== Bacillus subtilis era – GTPase Era ==

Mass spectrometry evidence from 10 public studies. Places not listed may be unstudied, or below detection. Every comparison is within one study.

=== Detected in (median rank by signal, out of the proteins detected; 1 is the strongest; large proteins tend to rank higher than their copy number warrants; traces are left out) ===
- spores [rank 410 of 1500 (2 studies, 350 to 480)]
- cultured cells [rank 600 of 1700 (7 studies, 340 to 880)]
- pellicle biofilm [rank 850 of 2500 (1 study)]

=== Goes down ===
- Bacillus subtilis PY79 wild-type cells; 3% ethanol (60 min) vs untreated: 1.6× (n=3)
- Bacillus subtilis PY79 cells with clean deletion of rsbRA-rsbS and all other stressosome components; 3% ethanol (60 min) vs untreated, in stressosome deletion strain: 1.8× (n=3)
- Bacillus subtilis PY79 cells with stop codons in rsbRA and rsbS and deletion of other stressosome components; 3% ethanol (60 min) vs untreated, in rsbRA/rsbS stop-codon strain: 1.8× (n=3)
- pellicle biofilm of Bacillus subtilis NCIB 3610; 20 h vs 8 h of biofilm growth: 1.5× (n=3)
- pellicle biofilm of Bacillus subtilis NCIB 3610; 32 h vs 8 h of biofilm growth: 1.7× (n=3)